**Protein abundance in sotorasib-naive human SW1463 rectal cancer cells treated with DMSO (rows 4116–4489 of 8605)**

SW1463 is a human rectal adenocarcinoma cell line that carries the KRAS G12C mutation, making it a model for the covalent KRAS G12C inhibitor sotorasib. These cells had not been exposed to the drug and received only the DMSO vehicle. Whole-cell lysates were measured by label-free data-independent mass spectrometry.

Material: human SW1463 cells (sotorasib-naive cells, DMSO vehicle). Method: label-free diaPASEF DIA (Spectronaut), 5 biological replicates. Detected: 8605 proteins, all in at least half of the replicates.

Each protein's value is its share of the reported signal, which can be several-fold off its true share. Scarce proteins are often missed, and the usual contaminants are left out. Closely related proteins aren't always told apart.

rank	gene	accession	abundance (ppm)
4116	CERS2	Q96G23	31
4117	CHEK1	O14757	31
4118	AUP1	Q9Y679	31
4119	PYGM	P11217	31
4120	LANCL2	Q9NS86	31
4121	SENP2	Q9HC62	31
4122	ARHGEF12	Q9NZN5	31
4123	RMC1	Q96DM3	31
4124	CYP4F12	Q9HCS2	31
4125	TMEM223	A0PJW6	31
4126	SMAP1	Q8IYB5	31
4127	TIMM8B	Q9Y5J9	31
4128	ARRB2	P32121	31
4129	PRPF39	Q86UA1	31
4130	TMEM147	Q9BVK8	31
4131	PELO	Q9BRX2	31
4132	NUDT9	Q9BW91	31
4133	ADGRG1	Q9Y653	31
4134	RRAGC	Q9HB90	31
4135	TXNDC9	O14530	31
4136	MORF4L2	Q15014	31
4137	TRAF6	Q9Y4K3	31
4138	AKT1	P31749	31
4139	OSTC	Q9NRP0	31
4140	RNF7	Q9UBF6	31
4141	KIF11	P52732	31
4142	ZFTRAF1	P0DTL6	30
4143	WDR45	Q9Y484	30
4144	SLC5A6	Q9Y289	30
4145	RBM33	Q96EV2	30
4146	VKORC1L1	A0A3B3ISV4	30
4147	ARMC6	Q6NXE6	30
4148	PHF6	Q8IWS0	30
4149	SYNJ1	O43426	30
4150	ZDHHC13	Q8IUH4	30
4151	TAX1BP1	Q86VP1	30
4152	ARF1	P84077	30
4153	UAP1L1	Q3KQV9	30
4154	ST14	Q9Y5Y6	30
4155	PHF8	Q9UPP1	30
4156	STX16	O14662	30
4157	NACC1	Q96RE7	30
4158	GOLGA4	A0A8V8TPI8	30
4159	DIAPH2	O60879	30
4160	HELLS	Q9NRZ9	30
4161	PPT2	A0A0G2JH76	30
4162	VPS50	Q96JG6	30
4163	ACOT4	Q8N9L9	30
4164	APOBEC3B	Q9UH17	30
4165	SEC24B	O95487	30
4166	MRPS14	O60783	30
4167	DNAJB12	Q9NXW2	30
4168	MGLL	Q99685	30
4169	MTA3	Q9BTC8	30
4170	SLC12A9	Q9BXP2	30
4171	VSNL1	P62760	30
4172	SORL1	Q92673	30
4173	PEX3	P56589	30
4174	TGFB1	P01137	30
4175	TAF2	Q6P1X5	30
4176	ABCA2	Q9BZC7	30
4177	CLN3	Q13286	30
4178	UBL3	O95164	30
4179	KMT2D	O14686	30
4180	COMMD5	Q9GZQ3	30
4181	ORC3	Q9UBD5	30
4182	BACC1	Q8IXM2	30
4183	PLEKHF1	Q96S99	30
4184	CLCC1	Q96S66	30
4185	MIA3	Q5JRA6	30
4186	FN3KRP	Q9HA64	30
4187	PRXL2A	Q9BRX8	30
4188	HEATR5B	Q9P2D3	30
4189	STRN3	Q13033	30
4190	STAP2	Q9UGK3	30
4191	COIL	P38432	30
4192	PARP12	Q9H0J9	30
4193	NOL4L	Q96MY1	30
4194	POLR3B	Q9NW08	30
4195	TMEM258	P61165	30
4196	RPAIN	Q86UA6	30
4197	CCS	O14618	30
4198	AGAP3	Q96P47	30
4199	ISCA2	Q86U28	30
4200	STARD4	Q96DR4	30
4201	ATP6V1B1	P15313	30
4202	ATP11A	P98196	30
4203	LUZP1	Q86V48	30
4204	HOXB9	P17482	30
4205	FXR2	A0A994J7P9	30
4206	RASA1	P20936	30
4207	LTN1	O94822	30
4208	QPCTL	Q9NXS2	30
4209	PIP4K2A	P48426	30
4210	STK25	O00506	30
4211	MCM3AP	O60318	30
4212	MEN1	O00255	30
4213	SMC6	Q96SB8	30
4214	ATPAF2	Q8N5M1	30
4215	CCDC86	Q9H6F5	30
4216	CHD8	Q9HCK8	30
4217	ZBTB7B	O15156	30
4218	ATP6V1G1	O75348	30
4219	WNK2	Q9Y3S1	30
4220	SDR39U1	Q9NRG7	29
4221	BORCS8	Q96FH0	29
4222	ARID1B	Q8NFD5	29
4223	MPC1	Q9Y5U8	29
4224	TDRD3	Q9H7E2	29
4225	EPM2AIP1	Q7L775	29
4226	UBE4B	O95155	29
4227	KIAA1217	Q5T5P2	29
4228	TMEM208	Q9BTX3	29
4229	PYROXD1	Q8WU10	29
4230	ZFYVE16	Q7Z3T8	29
4231	KDELR1	P24390	29
4232	ORC4	O43929	29
4233	HNF4G	Q14541	29
4234	CLK1	P49759	29
4235	ASCC2	Q9H1I8	29
4236	BPTF	Q12830	29
4237	AGFG1	P52594	29
4238	KAT8	Q9H7Z6	29
4239	MRPL51	Q4U2R6	29
4240	MAN1B1	Q9UKM7	29
4241	PTPRF	P10586	29
4242	GTF2H4	Q92759	29
4243	CAV1	Q03135	29
4244	ATR	Q13535	29
4245	PLK1	P53350	29
4246	EPHB4	P54760	29
4247	FGFR4	P22455	29
4248	SCAF11	Q99590	29
4249	COQ7	Q99807	29
4250	UHRF1	Q96T88	29
4251	POLG2	Q9UHN1	29
4252	CTNNAL1	Q9UBT7	29
4253	GUSB	P08236	29
4254	TSPAN6	O43657	29
4255	NME6	O75414	29
4256	CNTNAP1	P78357	29
4257	TMEM120A	Q9BXJ8	29
4258	FN1	P02751	29
4259	ATP6V1F	Q16864	29
4260	SLC37A3	Q8NCC5	29
4261	GCH1	P30793	29
4262	USP36	Q9P275	29
4263	MINDY3	Q9H8M7	29
4264	POLR3F	A0A8V8TLI4	29
4265	ERBIN	Q96RT1	29
4266	CHMP3	Q9Y3E7	29
4267	ZMYM2	Q9UBW7	29
4268	AKAP8L	Q9ULX6	29
4269	SUDS3	Q9H7L9	29
4270	DUS2	Q9NX74	29
4271	TUBGCP4	Q9UGJ1	29
4272	GCHFR	P30047	29
4273	APOOL	Q6UXV4	29
4274	FECH	P22830	29
4275	STAT5B	P51692	29
4276	LDLRAP1	Q5SW96	29
4277	NAA30	Q147X3	29
4278	CLDN7	O95471	29
4279	UBXN6	Q9BZV1	29
4280	LLGL1	Q15334	29
4281	USP3	Q9Y6I4	29
4282	COX15	Q7KZN9	29
4283	ANKRD17	O75179	29
4284	SLFN5	Q08AF3	29
4285	RETREG2	Q8NC44	29
4286	CLASP1	Q7Z460	29
4287	BAG5	Q9UL15	29
4288	POLB	P06746	29
4289	PARP9	Q8IXQ6	29
4290	MAGI1	Q96QZ7	28
4291	MED27	Q6P2C8	28
4292	ITPR2	Q14571	28
4293	CNOT6L	Q96LI5	28
4294	DDX31	Q9H8H2	28
4295	TMEM230	Q96A57	28
4296	ATG5	Q9H1Y0	28
4297	CYB561	P49447	28
4298	MZT1	Q08AG7	28
4299	UBAP2	Q5T6F2	28
4300	MTM1	Q13496	28
4301	CMC2	Q9NRP2	28
4302	ALG14	Q96F25	28
4303	RIPK3	Q9Y572	28
4304	KIN	O60870	28
4305	GABPA	Q06546	28
4306	GOPC	Q9HD26	28
4307	IFT27	Q9BW83	28
4308	CFDP1	Q9UEE9	28
4309	TSPAN14	Q8NG11	28
4310	TESC	Q96BS2	28
4311	TMC4	Q7Z404	28
4312	ITPRID2	P28290	28
4313	BAZ2A	Q9UIF9	28
4314	PTTG1IP	P53801	28
4315	TOX4	O94842	28
4316	SLC4A2	P04920	28
4317	LTV1	Q96GA3	28
4318	USP8	P40818	28
4319	INPP1	P49441	28
4320	ITM2C	Q9NQX7	28
4321	SYNE2	Q8WXH0	28
4322	B4GAT1	O43505	28
4323	SIRT2	Q8IXJ6	28
4324	YTHDC1	Q96MU7	28
4325	SLX9	Q9NSI2	28
4326	AAGAB	Q6PD74	28
4327	SLMAP	Q14BN4	28
4328	ORMDL3	Q8N138	28
4329	SSNA1	O43805	28
4330	SLCO4A1	Q96BD0	28
4331	HDAC3	O15379	28
4332	PNPLA6	Q8IY17	28
4333	SPTBN2	O15020	28
4334	COMMD7	Q86VX2	28
4335	TAPT1	Q6NXT6	28
4336	MTG1	Q9BT17	28
4337	ARPIN	Q7Z6K5	28
4338	DMXL1	Q9Y485	28
4339	ASAH1	Q13510	28
4340	PLEKHF2	Q9H8W4	28
4341	TRIR	Q9BQ61	28
4342	RBM7	Q9Y580	28
4343	TMA16	Q96EY4	28
4344	PLEKHA1	Q9HB21	28
4345	CREG1	O75629	28
4346	TRIM24	O15164	28
4347	IFT25	Q9Y547	28
4348	SRP19	P09132	28
4349	EHMT1	Q9H9B1	28
4350	UBE2S	Q16763	28
4351	HLCS	P50747	28
4352	NEMP1	O14524	28
4353	KTI12	Q96EK9	28
4354	GID8	Q9NWU2	28
4355	ERGIC2	Q96RQ1	28
4356	ATM	Q13315	28
4357	NECTIN2	Q92692	28
4358	SMG9	Q9H0W8	28
4359	NRBP1	Q9UHY1	27
4360	PTK7	Q13308	27
4361	SCRN3	Q0VDG4	27
4362	FAM133B	Q5BKY9	27
4363	CYB5R1	Q9UHQ9	27
4364	GATA6	Q92908	27
4365	TRIOBP	Q9H2D6	27
4366	RIN1	Q13671	27
4367	EMC10	Q5UCC4	27
4368	LONP2	Q86WA8	27
4369	POLG	P54098	27
4370	NCAPG2	Q86XI2	27
4371	USP16	Q9Y5T5	27
4372	OTULIN	Q96BN8	27
4373	NOL12	Q9UGY1	27
4374	NUDT7	P0C024	27
4375	RHOC	P08134	27
4376	ABI2	Q9NYB9	27
4377	TTC39B	Q5VTQ0	27
4378	OAF	Q86UD1	27
4379	POLR2I	P36954	27
4380	VRK3	Q8IV63	27
4381	RAB24	Q969Q5	27
4382	PIK3C3	Q8NEB9	27
4383	NSA2	O95478	27
4384	TOR3A	Q9H497	27
4385	CUX1	P39880	27
4386	DAB2	P98082	27
4387	WARS2	Q9UGM6	27
4388	RNGTT	O60942	27
4389	PRKAB1	Q9Y478	27
4390	PNPLA4	P41247	27
4391	TTL	Q8NG68	27
4392	TMEM67	Q5HYA8	27
4393	UBE2Q1	Q7Z7E8	27
4394	HTD2	P86397	27
4395	SMPD2	O60906	27
4396	LSM14B	Q9BX40	27
4397	ZDHHC20	Q5W0Z9	27
4398	PGS1	Q32NB8	27
4399	ISG20	Q96AZ6	27
4400	RPF1	Q9H9Y2	27
4401	PBK	Q96KB5	27
4402	TRAPPC5	Q8IUR0	27
4403	CRB3	Q9BUF7	27
4404	NFIB	O00712	27
4405	NOMO1	Q15155	27
4406	UBE2J1	Q9Y385	27
4407	BRD8	Q9H0E9	27
4408	WDR89	Q96FK6	27
4409	RNF149	Q8NC42	27
4410	MED6	O75586	27
4411	MYD88	Q99836	27
4412	SYNJ2	O15056	27
4413	FAM136A	Q96C01	27
4414	ANAPC4	Q9UJX5	27
4415	FAR1	Q8WVX9	27
4416	TMEM167B	Q9NRX6	27
4417	SDAD1	Q9NVU7	27
4418	KLHDC4	Q8TBB5	27
4419	MT-ATP8	P03928	27
4420	AKT2	P31751	27
4421	FNBP4	Q8N3X1	27
4422	GGACT	Q9BVM4	27
4423	KIF22	Q14807	27
4424	RAB31	Q13636	27
4425	ALKBH5	Q6P6C2	27
4426	ASCL2	Q99929	27
4427	CCDC71	Q8IV32	27
4428	MLF2	Q15773	27
4429	KIF16B	Q96L93	27
4430	LRCH4	O75427	27
4431	ANKMY2	Q8IV38	26
4432	PHKG2	P15735	26
4433	LSM14A	Q8ND56	26
4434	NCBP2AS2	Q69YL0	26
4435	DDX55	Q8NHQ9	26
4436	SLC5A1	P13866	26
4437	AKAP8	O43823	26
4438	YIPF6	Q96EC8	26
4439	MFSD1	Q9H3U5	26
4440	GATAD2B	Q8WXI9	26
4441	SLIT1	O75093	26
4442	DCP1A	Q9NPI6	26
4443	BRD3	Q15059	26
4444	INTS2	Q9H0H0	26
4445	ATG13	O75143	26
4446	SPC24	Q8NBT2	26
4447	ARMH3	Q5T2E6	26
4448	ZNF687	Q8N1G0	26
4449	GAL3ST2	Q9H3Q3	26
4450	SMG8	Q8ND04	26
4451	UTP11	Q9Y3A2	26
4452	NFIX	Q14938	26
4453	TRMT2A	Q8IZ69	26
4454	FSCN1	Q16658	26
4455	PHF14	O94880	26
4456	WIPF2	Q8TF74	26
4457	PPFIBP2	Q8ND30	26
4458	HAX1	O00165	26
4459	PSME3IP1	Q9GZU8	26
4460	DUS4L-BCAP29	A0A669KB27	26
4461	TSC22D1	Q15714	26
4462	PPFIBP1	Q86W92	26
4463	CNKSR1	Q969H4	26
4464	SUMF1	Q8NBK3	26
4465	LRP10	Q7Z4F1	26
4466	TMEM68	Q96MH6	26
4467	TMEM87A	Q8NBN3	26
4468	DTNBP1	Q96EV8	26
4469	MORC3	Q14149	26
4470	ZNF131	P52739	26
4471	PTPRK	Q15262	26
4472	COA6	Q5JTJ3	26
4473	FHIP1B	Q8N612	26
4474	TIMM22	Q9Y584	26
4475	PYURF	Q96I23	26
4476	FERMT2	Q96AC1	26
4477	BRPF1	P55201	26
4478	ARHGEF5	Q12774	26
4479	GALNT12	Q8IXK2	26
4480	SPINT1	O43278	26
4481	PHKA2	P46019	26
4482	ACTR3B	Q9P1U1	26
4483	SMIM22	K7EJ46	26
4484	RFX1	P22670	26
4485	ENTPD6	O75354	26
4486	BUD13	Q9BRD0	26
4487	NAA38	Q9BRA0	26
4488	TMA7	Q9Y2S6	26
4489	RAB30	Q15771	26